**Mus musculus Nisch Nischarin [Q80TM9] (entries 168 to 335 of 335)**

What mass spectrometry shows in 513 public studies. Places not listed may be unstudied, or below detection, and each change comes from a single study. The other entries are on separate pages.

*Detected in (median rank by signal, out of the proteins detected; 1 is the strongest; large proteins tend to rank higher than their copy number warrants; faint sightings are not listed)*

adipose tissue; #3000 of 6500 (1 study)
proximal colon; #2900 of 5900 (1 study)
blood myeloid cells; #2900 of 6000 (1 study)
muscle stem cells; #2900 of 5800 (2 studies, 2800 to 2900)
granulosa cells; #2100 of 3200 (1 study)
left ventricle; #2600 of 4900 (4 studies, 2200 to 2800)
CGR8 cells; #2900 of 6000 (1 study)
bone marrow neutrophils; #2400 of 4000 (3 studies, 1600 to 2700)
Ba/F3 cells; #2800 of 5300 (2 studies, 2100 to 3500)
bone marrow; #3300 of 7600 (2 studies, 3100 to 3600)
BMA3.1A7 cells; #2900 of 5500 (1 study)
natural killer cells; #2700 of 4600 (1 study)
distal colon; #3000 of 6000 (1 study)
induced regulatory T cells; #2400 of 3800 (1 study)
KPK cells; #2400 of 3700 (1 study)
brown adipose tissue; #2900 of 5300 (6 studies, 2200 to 3700)
bone marrow pro/pre-B cells; #2600 of 4200 (1 study)
astrocytes; #3300 of 6800 (2 studies, 2500 to 4000)
CD8+ T cells; #3300 of 7100 (7 studies, 1300 to 3900)
mesangial cells; #2300 of 3500 (1 study)
circle of Willis; #2500 of 4000 (1 study)
mini-oocytes; #3100 of 6000 (1 study)
left atrium; #2900 of 5300 (2 studies, 2800 to 3000)
mast cells; #3300 of 6600 (1 study)
preMegE bone marrow progenitors; #2600 of 4200 (1 study)
MH22a cells; #3200 of 6300 (1 study)
activated CD4+ T cells; #2700 of 4600 (2 studies, 2700 to 2800)
quadriceps muscle; #2600 of 4000 (1 study)
paw skin; #3400 of 6900 (2 studies, 2800 to 4000)
neuroblastoma tumor; #3700 of 8200 (2 studies, 3000 to 4400)
marginal zone B cells; #2900 of 4900 (1 study)
right atrium; #3000 of 5500 (2 studies, 3000 to 3100)
splenic marginal zone B cells; #2900 of 4900 (1 study)
NCU10K cells; #2500 of 3600 (1 study)
cytotoxic T cells; #3400 of 6800 (3 studies, 3000 to 3500)
MEF cells; #3000 of 5100 (1 study)
gonadal adipose tissue; #3400 of 6400 (1 study)
naive CD8+ T cells; #2900 of 4700 (2 studies, 2800 to 3100)
colon; #3300 of 6100 (6 studies, 1300 to 4100)
femur; #3400 of 6200 (1 study)
alveolar macrophages; #2700 of 4000 (1 study)
forearm bone; #3400 of 6400 (1 study)
ileum; #3300 of 6100 (1 study)
peritoneal macrophages; #3500 of 6800 (1 study)
pelvis; #3400 of 6100 (1 study)
heart; #3000 of 4800 (16 studies, middle half 2300 to 3400)
CD4+ T cells; #3600 of 7100 (7 studies, 1800 to 4200)
small cell lung cancer cells; #3400 of 5700 (1 study)
Paneth cells (Mus musculus with Salmonella enterica); #3000 of 4600 (1 study)
cecum; #2900 of 4200 (1 study)
splenic red pulp macrophages; #3700 of 6400 (1 study)
Paneth cells; #3100 of 4600 (1 study)
stomach; #4100 of 7700 (3 studies, 3700 to 4600)
blastocyst; #3400 of 5200 (2 studies, 2700 to 4000)
colon (Mus musculus with Citrobacter rodentium); #3200 of 4700 (1 study)
forebrain excitatory neurons; #3200 of 4700 (1 study)
hippocampal graft (Homo sapiens with Mus musculus); #4200 of 7600 (1 study)
pancreas; #4300 of 7400 (2 studies, 4000 to 4500)
T cells; #4100 of 6800 (2 studies, 4000 to 4200)
forebrain; #4400 of 7600 (1 study)
intestinal epithelial cells; #4300 of 7300 (1 study)
hepatocytes; #4600 of 7700 (2 studies, 4100 to 5200)
hematopoietic progenitor cells; #4400 of 6600 (1 study)
intestine; #5100 of 7800 (2 studies, 4900 to 5400)
large intestine; #4900 of 7300 (1 study)

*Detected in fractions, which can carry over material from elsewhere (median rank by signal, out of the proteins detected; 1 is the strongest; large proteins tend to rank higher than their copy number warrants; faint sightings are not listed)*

primary myoblasts, cytoplasm; #620 of 3800 (1 study)
brain endothelial cells, extracellular vesicles; #830 of 4900 (1 study)
hippocampus, cytosol; #1300 of 7800 (1 study)
small intestinal epithelial cells, cytosol; #1000 of 4900 (1 study)
cerebral cortex, cytosol; #1500 of 8200 (1 study)
spinal cord, insoluble fraction; #1000 of 3800 (1 study)
C2C12 cells, cytoplasm; #1400 of 6900 (1 study)
cerebral cortex, synaptoneurosomes; #1700 of 8600 (1 study)
brain and spinal cord, myelin; #1300 of 4400 (1 study)
small intestinal epithelial cells, membranes; #1900 of 6400 (1 study)
cerebral cortex, synaptosomes; #2300 of 8100 (1 study)
hippocampus, synaptosomes; #2300 of 8100 (1 study)

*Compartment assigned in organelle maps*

cytosol; E14TG2a cells
cytoplasm; liver

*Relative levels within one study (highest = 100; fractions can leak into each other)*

brain 100, kidney 56, liver 47
BV-2 cells 100, cultured microglia 73, microglia 40
brain 100, kidney 72, liver 58
brain 100, lung 81, spleen 64, gonadal adipose tissue 62, down to large intestine 34
sciatic nerve 100, dorsal spinal cord 85, dorsal root ganglion 42, paw skin 36
fractions of neural stem cells: cytosol 100, whole 73, nucleus 40

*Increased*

LPS + IL-4 stimulation vs naive [primary B cells from mouse lymph nodes, activated in culture]: 2.6-fold (n=3)
4 weeks vs 1 week of age [brain of C57BL/6J mice]: 1.6-fold (n=9)
8 weeks high-fat diet vs 8 weeks regular chow [epididymal visceral white adipose tissue of mice]: 2.9-fold (n=5)
4 weeks high-fat diet then 4 weeks chow vs 8 weeks regular chow [epididymal visceral white adipose tissue of mice]: 2-fold (n=5)
72 h vs 0 h [mouse embryonic stem cell-derived gastruloids]: 1.6-fold (n=3)
96 h vs 0 h [mouse embryonic stem cell-derived gastruloids]: 1.7-fold (n=3)
120 h vs 0 h [mouse embryonic stem cell-derived gastruloids]: 1.6-fold (n=3)
medium from Atg7 knockout adipocytes vs medium from wild type adipocytes, both on high-fat diet [medium conditioned for 24 h by gonadal white adipose tissue adipocytes from high-fat-diet-fed mice]: 1.6-fold (n=4)
day 4 neutrophils vs day 0 progenitors, control cells [neutrophils differentiated from mouse Hoxb8 cells for 4 days vs mouse Hoxb8 cell-derived progenitors, before differentiation]: 1.7-fold (n=3)
Pam3CSK4 priming then transfected Kdo2-lipid A vs untreated [immortalized bone-marrow-derived macrophages from mice]: 1.7-fold (n=3)
Foxn1 overexpression vs GFP control, both in hypoxia [cultured mouse keratinocytes co-cultured with dermal fibroblasts]: 1.7-fold
advanced NASH (fibrotic) vs normal [liver of mice]: 1.8-fold (n=8)
hepatocyte-specific Atg7 knockout vs control [cytoplasmic fraction of livers from 3-month-old C57BL/6 mice]: 1.5-fold
hepatocyte Atg7 knockout with p62 S351A vs control [cytoplasmic fraction of livers from 3-month-old C57BL/6 mice]: 1.7-fold
450 mOsm/l medium vs 350 mOsm/l control, both at 37 °C [quiescent primary lung fibroblasts from mice, grown to confluence in culture]: 1.7-fold (n=2)
Neisseria OMVs (50 µg/mL, 24 h) vs PBS [mouse macrophages in culture]: 1.6-fold (n=3)
obese-mouse adipocyte EVs (ultracentrifugation) vs vehicle [SILAC heavy-labelled mouse MIN6 insulinoma cells]: 1.6-fold (n=4)
8F mini-oocytes (day 21) vs in vivo fully grown oocytes [oocyte-like cells (mini-oocytes) induced in culture from mouse embryonic stem cells vs fully grown oocytes collected from ovaries of mice]: 1.7-fold (n=3)
valinomycin vs vehicle [mouse NIH-3T3 fibroblasts]: quantified only in Valinomycin (n=3)
hormone pellet (8 weeks) vs untreated [prostate tissue of mice]: 2.2-fold (n=7)
IFN-γ activation vs resting [phagosomes isolated from RAW264.7 mouse macrophages]: 1.6-fold (n=3)

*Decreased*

sorafenib vs DMSO [C2C12 mouse myotubes]: 2-fold (n=3)
epiblast-like stem cells (72 h) vs 2iL ground state [mouse E14Tg2a embryonic stem cells]: 1.5-fold (n=3)
2iL to serum/LIF for 3 days vs 2iL [mouse E14Tg2a embryonic stem cells]: 2.1-fold (n=3)
2iL to serum/LIF for 7 days vs 2iL [mouse E14Tg2a embryonic stem cells]: 1.9-fold (n=3)
type 2 diabetes (DMSO vehicle) vs healthy control [hippocampus of adult mice]: 2-fold (n=4)
32 °C vs 37 °C, both in 350 mOsm/l medium [quiescent primary lung fibroblasts from mice, grown to confluence in culture]: 1.3-fold (n=2)
E17 vs E15.5 [polysome fraction from neocortex of CD-1 mice]: 2-fold (n=3)
zygotene vs leptotene spermatocytes [sorted male germ cells from mouse testis]: 3.8-fold (n=3)
early diplotene vs late pachytene spermatocytes [sorted male germ cells from mouse testis]: 1.8-fold (n=3)

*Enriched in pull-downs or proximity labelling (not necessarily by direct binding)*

HDAC1-FLAG pull-down vs control pull-down [anti-FLAG pull-downs from mouse embryonic fibroblasts]: 2.1-fold (n=4)
ATG7(2) pull-down vs empty vector pull-down [anti-FLAG pull-downs from Atg7 knockout mouse embryonic fibroblasts]: 16-fold (n=3)
LysoTag lysosome IP vs mock IP, VPS35 D620N [anti-HA pull-downs from immortalized mouse embryonic fibroblasts]: 11-fold (n=6)
LysoTag lysosome IP vs mock IP [anti-HA pull-downs from homozygous VPS35 D620N knock-in mouse embryonic fibroblasts]: 5.5-fold (n=6)
TMEM192-3xHA Lyso-IP vs TMEM192-2xFlag control IP [lysosomal immunoprecipitates from doxycycline-inducible Cas9 mouse embryonic fibroblasts expressing TMEM192 tags]: 2.1-fold (n=4)
FLAG-Eif4a2 PTC pull-down vs empty FLAG vector [anti-FLAG pull-downs from Eif4a2-knockout mouse embryonic stem cells]: 4.8-fold (n=3)
anti-RNAPII pull-down vs IgG control, DMSO-treated cells [immunoprecipitates from mouse DPY30-mAID embryonic stem cells]: 2-fold (n=3)
BIN1 isoform 1-TurboID vs cytosolic TurboID proximity labeling [streptavidin pull-downs of TurboID-biotinylated proteins from hippocampus-cortex of adult C57BL/6J mice expressing TurboID in neurons after 5 days of biotin in drinking water]: 4.8-fold (n=9)
TMEM192-3xHA anti-HA LysoIP vs untagged background, cells without human APOE [anti-HA lysosome immunoprecipitates from mouse Neuro-2a neuroblastoma cells]: 7.5-fold (n=3)
TMEM192-3xHA anti-HA LysoIP vs untagged background, cells expressing human APOE4 [anti-HA lysosome immunoprecipitates from mouse Neuro-2a neuroblastoma cells]: 7-fold (n=3)
BIN1 isoform 1-TurboID vs cytosolic TurboID proximity labeling [streptavidin pull-downs of TurboID-biotinylated proteins from mouse N2a neuroblastoma cells stably expressing TurboID, labelled with 50 µM biotin for 30 min]: 8.2-fold (n=3)

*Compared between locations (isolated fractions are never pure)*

isolated brain endothelial cells vs full brain tissue [Mus musculus]: 2-fold lower (n=4)
cerebellum vs frontal cortex [Mus musculus]: 1.6-fold lower (n=8)
dorsal spinal cord vs dorsal root ganglia [Mus musculus]: 2-fold higher (n=6)
kidney vs brain [Mus musculus]: 1.8-fold lower (n=2)
kidney vs brain [Mus musculus]: 1.4-fold lower (n=2)
kidney vs liver, ZT4 [Mus musculus nuclear extract]: 2.7-fold higher (n=3)
kidney vs liver, ZT7 [Mus musculus nuclear extract]: 2-fold higher (n=3)
kidney vs liver, ZT10 [Mus musculus nuclear extract]: 1.5-fold higher (n=3)
abscess vs cortex, 10 days post infection [Mus musculus]: quantified only in Cortex 10 dpi (n=2)
liver vs brain [Mus musculus]: 2.1-fold lower (n=2)
liver vs brain [Mus musculus]: 1.8-fold lower (n=2)
lung vs liver, ZT7 [Mus musculus nuclear extract]: 3.1-fold higher (n=3)
lung vs liver, ZT10 [Mus musculus nuclear extract]: 2.3-fold higher (n=3)
nucleus vs whole cell input [mouse neural stem cells]: 1.8-fold lower (n=4)
nucleus vs cytosol [mouse neural stem cells]: 2.5-fold lower (n=4)
podocytes vs endothelial cells [Mus musculus]: 2.3-fold lower (n=5)
tendon vs muscle-tendon junction [soleus muscle of mice, dissected into parts]: 6.6-fold lower (n=4)

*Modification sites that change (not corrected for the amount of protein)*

S1031 phosphorylation (Q80TM9): pilocarpine-induced status epilepticus vs mock treatment, both 4 h after, diazepam given to both [hippocampus of adult male C57BL/6N mice]: 1.3-fold higher (n=4)
S1373 phosphorylation (Q80TM9): EPO vs untreated, wild-type JAK2 [mouse Ba/F3 pro-B cells expressing JAK2]: 1.7-fold lower (n=4)
S1373 phosphorylation (Q80TM9): 450 mOsm/l medium vs 350 mOsm/l control, both at 37 °C [quiescent primary lung fibroblasts from mice, grown to confluence in culture]: 2-fold higher (n=2)
S543 phosphorylation (Q80TM9): dexamethasone vs untreated, both unstimulated [mouse 3T3-L1 adipocytes differentiated in culture]: 3.5-fold lower (n=4)
S543 phosphorylation (Q80TM9): HBSS starvation (1 h) vs fed DMEM, in ULK1-re-expressing cells [ULK1/ULK2 double knockout mouse embryonic fibroblasts]: 2-fold lower (n=5)
S543 phosphorylation (Q80TM9): 1 h of epiblast-like cell induction vs untreated [mouse embryonic stem cells (E14TG2a) differentiated towards epiblast-like cells]: 6.7-fold lower (n=4)
S543 phosphorylation (Q80TM9): 450 mOsm/l medium vs 350 mOsm/l control, both at 37 °C [quiescent primary lung fibroblasts from mice, grown to confluence in culture]: 1.8-fold higher (n=2)
S543 phosphorylation (Q80TM9): 32 °C vs 37 °C, both in 350 mOsm/l medium [quiescent primary lung fibroblasts from mice, grown to confluence in culture]: 1.5-fold lower (n=2)
S543 phosphorylation (Q80TM9): p38a deletion (4-hydroxytamoxifen) vs ethanol vehicle [mouse mammary tumour cells with a conditional p38a (Mapk14) allele, SILAC-labelled cultures, phosphopeptide-enriched]: 1.7-fold higher (n=7)
S545 phosphorylation (Q80TM9): insulin (100 nM, 10 min) vs no insulin, in dexamethasone-treated cells [mouse 3T3-L1 adipocytes differentiated in culture]: 2.7-fold higher (n=4)
S545 phosphorylation (Q80TM9): dexamethasone vs untreated, both unstimulated [mouse 3T3-L1 adipocytes differentiated in culture]: 3.1-fold lower (n=4)
S545 phosphorylation (Q80TM9): 450 mOsm/l medium vs 350 mOsm/l control, both at 37 °C [quiescent primary lung fibroblasts from mice, grown to confluence in culture]: 1.6-fold higher (n=2)
S545 and/or S548 phosphorylation (Q80TM9): EPO vs untreated, wild-type JAK2 [mouse Ba/F3 pro-B cells expressing JAK2]: 1.9-fold lower (n=4)
S545 and/or S548 phosphorylation (Q80TM9): ruxolitinib and EPO vs EPO alone, wild-type JAK2 [mouse Ba/F3 pro-B cells expressing JAK2]: 2.6-fold higher (n=4)
S545 and/or S548 phosphorylation (Q80TM9): Ybx1 shRNA knockdown vs non-targeting shRNA [mouse Ba/F3 pro-B cells expressing JAK2 V617F]: 1.6-fold higher (n=4)
S548 phosphorylation (Q80TM9): insulin (100 nM, 10 min) vs no insulin, in dexamethasone-treated cells [mouse 3T3-L1 adipocytes differentiated in culture]: 1.9-fold higher (n=4)
S548 phosphorylation (Q80TM9): dexamethasone vs untreated, both unstimulated [mouse 3T3-L1 adipocytes differentiated in culture]: 2.2-fold lower (n=4)
S548 phosphorylation (Q80TM9): high KCl (56 mM, 5 min) vs low KCl (5.6 mM, 5 min) [cultured hippocampal neurons from mouse embryos (DIV21)]: 1.3-fold higher (n=4)
S669 phosphorylation (Q80TM9): 450 mOsm/l medium vs 350 mOsm/l control, both at 37 °C [quiescent primary lung fibroblasts from mice, grown to confluence in culture]: 1.5-fold higher (n=2)
S7 phosphorylation (Q80TM9): human ULK1 re-expression vs vector control, both starved in HBSS [ULK1/ULK2 double knockout mouse embryonic fibroblasts]: 2.7-fold higher (n=5)
T1371 phosphorylation (Q80TM9): 4OHT induction of cRAF-ErT2 (2 h) vs non-induced, both with DMSO [Erk1-knockout, Erk2-null mouse embryonic stem cells expressing analogue-sensitive Erk2 Q103A and inducible cRAF-ErT2]: 3.8-fold higher (n=3)
T1371 phosphorylation (Q80TM9): 1-NM-PP1 vs DMSO pretreatment, both with 4OHT induction [Erk1-knockout, Erk2-null mouse embryonic stem cells expressing analogue-sensitive Erk2 Q103A and inducible cRAF-ErT2]: 4.1-fold lower (n=3)
T1371 phosphorylation (Q80TM9): pilocarpine-induced status epilepticus vs mock treatment, both 4 h after, diazepam given to both [hippocampus of adult male C57BL/6N mice]: 1.5-fold higher (n=4)
T1371 phosphorylation (Q80TM9): 450 mOsm/l medium vs 350 mOsm/l control, both at 37 °C [quiescent primary lung fibroblasts from mice, grown to confluence in culture]: 2.5-fold higher (n=2)
Y1382 phosphotyrosine (Q80TM9): Fgfr2 lacking exon 18 vs full-length Fgfr2 [mouse NMuMG mammary epithelial cells stably expressing the indicated construct]: 1.8-fold lower (n=3)